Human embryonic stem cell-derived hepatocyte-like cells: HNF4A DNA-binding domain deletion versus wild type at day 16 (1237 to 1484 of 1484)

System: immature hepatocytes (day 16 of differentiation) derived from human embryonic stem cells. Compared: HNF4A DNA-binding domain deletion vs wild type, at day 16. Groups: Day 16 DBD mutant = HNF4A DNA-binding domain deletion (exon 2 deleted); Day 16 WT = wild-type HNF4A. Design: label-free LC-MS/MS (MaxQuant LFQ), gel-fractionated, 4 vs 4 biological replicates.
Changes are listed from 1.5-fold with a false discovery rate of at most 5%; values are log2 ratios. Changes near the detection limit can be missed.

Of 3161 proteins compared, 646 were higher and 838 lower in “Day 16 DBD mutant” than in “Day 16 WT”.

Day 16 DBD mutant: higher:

| gene | name | log2 ratio |
| --- | --- | --- |
| AP3D1 | AP-3 complex subunit delta-1 | +0.6 |
| ZBTB8OS | Protein archease | +0.6 |
| LSM14A | Protein LSM14 homolog A | +0.6 |
| VPS36 | Vacuolar protein-sorting-associated protein 36 | +0.6 |
| MTHFD2 | Bifunctional methylenetetrahydrofolate dehydrogenase/cyclohydrolase, mitochondrial | +0.6 |
| AP1S2 | AP-1 complex subunit sigma-2 | +0.6 |
| PPM1B | Protein phosphatase 1B | +0.6 |
| COL4A2 | Collagen alpha-2(IV) chain | +0.6 |
| RPL12 | Large ribosomal subunit protein uL11 | +0.6 |
| RPS3A | Small ribosomal subunit protein eS1 | +0.6 |
| PAXX | Protein PAXX | +0.6 |
| GET3 | ATPase GET3 | +0.6 |
| CCDC6 | Coiled-coil domain-containing protein 6 | +0.6 |
| STIP1 | Stress-induced-phosphoprotein 1 | +0.6 |
| CTH | Cystathionine gamma-lyase | +0.6 |
| SMG1 | Serine/threonine-protein kinase SMG1 | +0.6 |
| YARS1 | Tyrosine--tRNA ligase, cytoplasmic | +0.6 |
| PDCL3 | Phosducin-like protein 3 | +0.6 |
| PSMA3 | Proteasome subunit alpha type-3 | +0.6 |
| SET | Protein SET | +0.6 |
| SLC35F2 | Solute carrier family 35 member F2 | +0.6 |
| PPP6C | Serine/threonine-protein phosphatase 6 catalytic subunit | +0.6 |
| ANXA1 | Annexin A1 | +0.6 |
| PPP1CB | Serine/threonine-protein phosphatase PP1-beta catalytic subunit | +0.6 |
| BRK1 | Protein BRICK1 | +0.6 |
| ADISSP | Adipose-secreted signaling protein | +0.6 |
| PSMA4 | Proteasome subunit alpha type-4 | +0.6 |
| MARVELD1 | MARVEL domain-containing protein 1 | +0.6 |
| POLR1C | DNA-directed RNA polymerases I and III subunit RPAC1 | +0.6 |
| SART3 | Spliceosome associated factor 3, U4/U6 recycling protein | +0.6 |
| IMPDH2 | Inosine-5'-monophosphate dehydrogenase 2 | +0.6 |
| RRM1 | Ribonucleoside-diphosphate reductase large subunit | +0.6 |
| PGGT1B | Geranylgeranyl transferase type-1 subunit beta | +0.6 |
| HEBP2 | Heme-binding protein 2 | +0.6 |
| CHMP5 | Charged multivesicular body protein 5 | +0.6 |
| PSMA7 | Proteasome subunit alpha type-7 | +0.6 |
| PSMC6 | 26S proteasome regulatory subunit 10B | +0.6 |
| EIF1 | Eukaryotic translation initiation factor 1 | +0.6 |
| FKBP3 | Peptidyl-prolyl cis-trans isomerase FKBP3 | +0.6 |
| GSTM1 | Glutathione S-transferase Mu 1 | +0.6 |
| ETF1 | Eukaryotic peptide chain release factor subunit 1 | +0.6 |
| NAE1 | NEDD8-activating enzyme E1 regulatory subunit | +0.6 |
| RCC2 | Protein RCC2 | +0.6 |
| FUBP1 | Far upstream element-binding protein 1 | +0.6 |
| PPP2R2A | Serine/threonine-protein phosphatase 2A 55 kDa regulatory subunit B alpha isoform | +0.6 |
| ASPSCR1 | Tether containing UBX domain for GLUT4 | +0.6 |
| IRGQ | Immunity-related GTPase family Q protein | +0.6 |
| SLC2A1 | Solute carrier family 2, facilitated glucose transporter member 1 | +0.6 |
| SMS | Spermine synthase | +0.6 |
| NIF3L1 | NIF3-like protein 1 | +0.6 |
| EEF1E1 | Eukaryotic translation elongation factor 1 epsilon-1 | +0.6 |
| PLPBP | Pyridoxal phosphate homeostasis protein | +0.6 |
| MARS1 | Methionine--tRNA ligase, cytoplasmic | +0.6 |
| RPL6 | Large ribosomal subunit protein eL6 | +0.6 |
| XPOT | Exportin-T | +0.6 |

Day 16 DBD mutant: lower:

| gene name | name | log2 ratio |
| --- | --- | --- |
| MXRA7 | Matrix-remodeling-associated protein 7 | -0.8 |
| MRPL49 | Large ribosomal subunit protein mL49 | -0.8 |
| LONP1 | Lon protease homolog, mitochondrial | -0.8 |
| TMED4 | Transmembrane emp24 domain-containing protein 4 | -0.8 |
| TSPAN14 | Tetraspanin-14 | -0.8 |
| HDHD5 | Haloacid dehalogenase-like hydrolase domain-containing 5 | -0.8 |
| COX6C | Cytochrome c oxidase subunit 6C | -0.8 |
| ATRN | Attractin | -0.8 |
| MRPL38 | Large ribosomal subunit protein mL38 | -0.8 |
| MRPL13 | Large ribosomal subunit protein uL13m | -0.8 |
| SELENOS | Selenoprotein S | -0.8 |
| VTI1B | Vesicle transport through interaction with t-SNAREs homolog 1B | -0.8 |
| DHRS4 | Dehydrogenase/reductase SDR family member 4 | -0.8 |
| SLC44A1 | Choline transporter-like protein 1 | -0.8 |
| CRACD | Capping protein-inhibiting regulator of actin dynamics | -0.8 |
| NDUFAF2 | NADH dehydrogenase [ubiquinone] 1 alpha subcomplex assembly factor 2 | -0.8 |
| GCDH | Glutaryl-CoA dehydrogenase, mitochondrial | -0.8 |
| PDHX | Pyruvate dehydrogenase protein X component, mitochondrial | -0.8 |
| DHRS7 | Dehydrogenase/reductase SDR family member 7 | -0.8 |
| MRPL4 | Large ribosomal subunit protein uL4m | -0.8 |
| MRPL21 | Large ribosomal subunit protein bL21m | -0.8 |
| MPDU1 | Mannose-P-dolichol utilization defect 1 protein | -0.7 |
| PRPF40A | Pre-mRNA-processing factor 40 homolog A | -0.7 |
| RDH13 | Retinol dehydrogenase 13 | -0.7 |
| NIPSNAP3A | Protein NipSnap homolog 3A | -0.7 |
| ERP44 | Endoplasmic reticulum resident protein 44 | -0.7 |
| PLD2 | Phospholipase D2 | -0.7 |
| HEXA | Beta-hexosaminidase subunit alpha | -0.7 |
| FN1 | Fibronectin | -0.7 |
| SYNJ2BP | Synaptojanin-2-binding protein | -0.7 |
| CLCN3 | H(+)/Cl(-) exchange transporter 3 | -0.7 |
| PYCR1 | Pyrroline-5-carboxylate reductase 1, mitochondrial | -0.7 |
| NBAS | NBAS subunit of NRZ tethering complex | -0.7 |
| RAB2A | Ras-related protein Rab-2A | -0.7 |
| SIRT3 | NAD-dependent protein deacetylase sirtuin-3, mitochondrial | -0.7 |
| TMEM9 | Proton-transporting V-type ATPase complex assembly regulator TMEM9 | -0.7 |
| VPS13C | Intermembrane lipid transfer protein VPS13C | -0.7 |
| UBE4A | Ubiquitin conjugation factor E4 A | -0.7 |
| APOO | MICOS complex subunit MIC26 | -0.7 |
| ITGAV | Integrin alpha-V | -0.7 |
| VAMP7 | Vesicle-associated membrane protein 7 | -0.7 |
| F11R | Junctional adhesion molecule A | -0.7 |
| TM9SF2 | Transmembrane 9 superfamily member 2 | -0.7 |
| CYCS | Cytochrome c | -0.7 |
| DCTN1 | Dynactin subunit 1 | -0.7 |
| IMMT | MICOS complex subunit MIC60 | -0.7 |
| ANXA2/ANXA2P2 | Annexin A2 | -0.7 |
| BAK1 | Bcl-2 homologous antagonist/killer | -0.7 |
| LMAN2 | Vesicular integral-membrane protein VIP36 | -0.7 |
| IARS2 | Isoleucine--tRNA ligase, mitochondrial | -0.7 |
| DYNC1LI2 | Cytoplasmic dynein 1 light intermediate chain 2 | -0.7 |
| SRPRB | Signal recognition particle receptor subunit beta | -0.7 |
| JUP | Junction plakoglobin | -0.7 |
| SEC23A | Protein transport protein Sec23A | -0.7 |
| THOC6 | THO complex subunit 6 | -0.7 |
| NIPSNAP2 | Protein NipSnap homolog 2 | -0.7 |
| CTSH | Pro-cathepsin H | -0.7 |
| MRPS25 | Small ribosomal subunit protein mS25 | -0.7 |
| MFF | Mitochondrial fission factor | -0.7 |
| COQ9 | Ubiquinone biosynthesis protein COQ9, mitochondrial | -0.7 |
| NECTIN2 | Nectin-2 | -0.7 |
| CLPP | ATP-dependent Clp protease proteolytic subunit, mitochondrial | -0.7 |
| MRPL9 | Large ribosomal subunit protein bL9m | -0.7 |
| NCSTN | Nicastrin | -0.7 |
| ABHD16A | Phosphatidylserine lipase ABHD16A | -0.7 |
| ATP5IF1 | ATPase inhibitor, mitochondrial | -0.7 |
| LYRM4 | LYR motif-containing protein 4 | -0.7 |
| TM9SF4 | Transmembrane 9 superfamily member 4 | -0.7 |
| SLC2A8 | Solute carrier family 2, facilitated glucose transporter member 8 | -0.7 |
| GOLGA5 | Golgin subfamily A member 5 | -0.7 |
| RABAC1 | Prenylated Rab acceptor protein 1 | -0.7 |
| RAB18 | Ras-related protein Rab-18 | -0.7 |
| S100A6 | Protein S100-A6 | -0.7 |
| ATL2 | Atlastin-2 | -0.7 |
| GNG12 | Guanine nucleotide-binding protein G(I)/G(S)/G(O) subunit gamma-12 | -0.7 |
| DIAPH1 | Protein diaphanous homolog 1 | -0.7 |
| CS | Citrate synthase, mitochondrial | -0.7 |
| NUP50 | Nuclear pore complex protein Nup50 | -0.7 |
| HSP90B1 | Endoplasmin | -0.7 |
| EOGT | EGF domain-specific O-linked N-acetylglucosamine transferase | -0.7 |
| MRPL1 | Large ribosomal subunit protein uL1m | -0.7 |
| STX3 | Syntaxin-3 | -0.7 |
| TIMM44 | Mitochondrial import inner membrane translocase subunit TIM44 | -0.7 |
| NUP62 | Nuclear pore glycoprotein p62 | -0.7 |
| PSEN1 | Presenilin-1 | -0.7 |
| ABCB6 | ATP-binding cassette sub-family B member 6 | -0.7 |
| HSPE1 | 10 kDa heat shock protein, mitochondrial | -0.7 |
| ATP6V1A | V-type proton ATPase catalytic subunit A | -0.7 |
| MRPL30 | Large ribosomal subunit protein uL30m | -0.7 |
| UGGT1 | UDP-glucose:glycoprotein glucosyltransferase 1 | -0.7 |
| RAB43 | Ras-related protein Rab-43 | -0.7 |
| BCKDHA | 2-oxoisovalerate dehydrogenase subunit alpha, mitochondrial | -0.7 |
| DOP1B | Protein DOP1B | -0.7 |
| DCXR | L-xylulose reductase | -0.7 |
| OXA1L | Mitochondrial inner membrane protein OXA1L | -0.7 |
| CNPY2 | Canopy FGF signaling regulator 2 | -0.7 |
| ARMC1 | Armadillo repeat-containing protein 1 | -0.7 |
| MRPL43 | Large ribosomal subunit protein mL43 | -0.7 |
| BCAT2 | Branched-chain-amino-acid aminotransferase, mitochondrial | -0.7 |
| MRPS30 | Large ribosomal subunit protein mL65 | -0.7 |
| ANKRD20A12P/ANKRD20A8P/ANKRD20A3P/… | Putative ankyrin repeat domain-containing protein 20A12 pseudogene | -0.7 |
| MRPL46 | Large ribosomal subunit protein mL46 | -0.7 |
| GPX8 | Probable glutathione peroxidase 8 | -0.7 |
| SLIRP | SRA stem-loop-interacting RNA-binding protein, mitochondrial | -0.7 |
| GPX7 | Glutathione peroxidase 7 | -0.7 |
| SLC46A1 | Proton-coupled folate transporter | -0.7 |
| SLC12A7 | Solute carrier family 12 member 7 | -0.7 |
| SEPTIN9 | Septin-9 | -0.7 |
| CYB5R1 | NADH-cytochrome b5 reductase 1 | -0.7 |
| LNPEP | Leucyl-cystinyl aminopeptidase | -0.7 |
| PELP1 | Proline-, glutamic acid- and leucine-rich protein 1 | -0.7 |
| RHOB | Rho-related GTP-binding protein RhoB | -0.7 |
| NIT2 | Omega-amidase NIT2 | -0.7 |
| RNF213 | E3 ubiquitin-protein ligase RNF213 | -0.7 |
| IVD | Isovaleryl-CoA dehydrogenase, mitochondrial | -0.7 |
| MAN2B2 | Epididymis-specific alpha-mannosidase | -0.7 |
| SLC6A6 | Sodium- and chloride-dependent taurine transporter | -0.7 |
| IER3IP1 | Immediate early response 3-interacting protein 1 | -0.7 |
| H1-2 | Histone H1.2 | -0.7 |
| PNPT1 | Polyribonucleotide nucleotidyltransferase 1, mitochondrial | -0.7 |
| CYB5B | Cytochrome b5 type B | -0.7 |
| SFXN1 | Sideroflexin-1 | -0.7 |
| MAPKAPK2 | MAP kinase-activated protein kinase 2 | -0.7 |
| BORCS7 | BLOC-1-related complex subunit 7 | -0.7 |
| AKAP12 | A-kinase anchor protein 12 | -0.7 |
| MFSD12 | Major facilitator superfamily domain-containing protein 12 | -0.7 |
| NAPA | Alpha-soluble NSF attachment protein | -0.7 |
| NUP54 | Nucleoporin p54 | -0.6 |
| SCAMP3 | Secretory carrier-associated membrane protein 3 | -0.6 |
| OGFR | Opioid growth factor receptor | -0.6 |
| PLA2G15 | Lysosomal phospholipase A and acyltransferase | -0.6 |
| SLC41A3 | Solute carrier family 41 member 3 | -0.6 |
| TTYH3 | Protein tweety homolog 3 | -0.6 |
| NUP88 | Nuclear pore complex protein Nup88 | -0.6 |
| RP2 | Protein XRP2 | -0.6 |
| MRPS34 | Small ribosomal subunit protein mS34 | -0.6 |
| PSME1 | Proteasome activator complex subunit 1 | -0.6 |
| GPRC5C | G-protein coupled receptor family C group 5 member C | -0.6 |
| PPA2 | Inorganic pyrophosphatase 2, mitochondrial | -0.6 |
| ATF7IP | Activating transcription factor 7-interacting protein 1 | -0.6 |
| NES | Nestin | -0.6 |
| TACO1 | Translational activator of cytochrome c oxidase 1 | -0.6 |
| STXBP2 | Syntaxin-binding protein 2 | -0.6 |
| MPZL1 | Myelin protein zero-like protein 1 | -0.6 |
| COTL1 | Coactosin-like protein | -0.6 |
| SLC25A4 | ADP/ATP translocase 1 | -0.6 |
| GNA11 | Guanine nucleotide-binding protein subunit alpha-11 | -0.6 |
| EHBP1 | EH domain-binding protein 1 | -0.6 |
| TIMM50 | Mitochondrial import inner membrane translocase subunit TIM50 | -0.6 |
| TSFM | Elongation factor Ts, mitochondrial | -0.6 |
| TNC | Tenascin | -0.6 |
| HMOX2 | Heme oxygenase 2 | -0.6 |
| GUSB | Beta-glucuronidase | -0.6 |
| ABHD11 | sn-1-specific diacylglycerol lipase ABHD11 | -0.6 |
| COX5B | Cytochrome c oxidase subunit 5B, mitochondrial | -0.6 |
| TMEM30A | Cell cycle control protein 50A | -0.6 |
| HSPA9 | Stress-70 protein, mitochondrial | -0.6 |
| PDHB | Pyruvate dehydrogenase E1 component subunit beta, mitochondrial | -0.6 |
| ORMDL3 | ORM1-like protein 3 | -0.6 |
| LAMTOR1 | Ragulator complex protein LAMTOR1 | -0.6 |
| ATP5PO | ATP synthase peripheral stalk subunit OSCP, mitochondrial | -0.6 |
| RALB | Ras-related protein Ral-B | -0.6 |
| MIX23 | Protein MIX23 | -0.6 |
| MANF | Mesencephalic astrocyte-derived neurotrophic factor | -0.6 |
| WLS | Protein wntless homolog | -0.6 |
| WFS1 | Wolframin | -0.6 |
| SND1 | Staphylococcal nuclease domain-containing protein 1 | -0.6 |
| DPP4 | Dipeptidyl peptidase 4 | -0.6 |
| GOLGA4 | Golgin subfamily A member 4 | -0.6 |
| S100A16 | Protein S100-A16 | -0.6 |
| YIPF3 | Protein YIPF3 | -0.6 |
| PTGES2 | Prostaglandin E synthase 2 | -0.6 |
| MRPL11 | Large ribosomal subunit protein uL11m | -0.6 |
| ECI1 | Enoyl-CoA delta isomerase 1, mitochondrial | -0.6 |
| BPHL | Serine hydrolase BPHL | -0.6 |
| CTSZ | Cathepsin Z | -0.6 |
| HOOK3 | Protein Hook homolog 3 | -0.6 |
| CLPX | ATP-dependent clpX-like chaperone, mitochondrial | -0.6 |
| LSR | Lipolysis-stimulated lipoprotein receptor | -0.6 |
| MRPL55 | Large ribosomal subunit protein mL55 | -0.6 |
| SERPINE1 | Plasminogen activator inhibitor 1 | -0.6 |
| RPS6KA3 | Ribosomal protein S6 kinase alpha-3 | -0.6 |
| SGPP1 | Sphingosine-1-phosphate phosphatase 1 | -0.6 |
| ATP6V1D | V-type proton ATPase subunit D | -0.6 |
| NDRG1 | Protein NDRG1 | -0.6 |
| ERO1A | ERO1-like protein alpha | -0.6 |
| NAALAD2 | N-acetylated-alpha-linked acidic dipeptidase 2 | -0.6 |
| IBA57 | Iron-sulfur cluster assembly factor IBA57, mitochondrial | -0.6 |
| PCCA | Propionyl-CoA carboxylase alpha chain, mitochondrial | -0.6 |
| METTL15 | 12S rRNA N(4)-cytidine methyltransferase METTL15 | -0.6 |
| MRPL58 | Large ribosomal subunit protein mL62 | -0.6 |
| IQGAP2 | Ras GTPase-activating-like protein IQGAP2 | -0.6 |
| NME3 | Nucleoside diphosphate kinase 3 | -0.6 |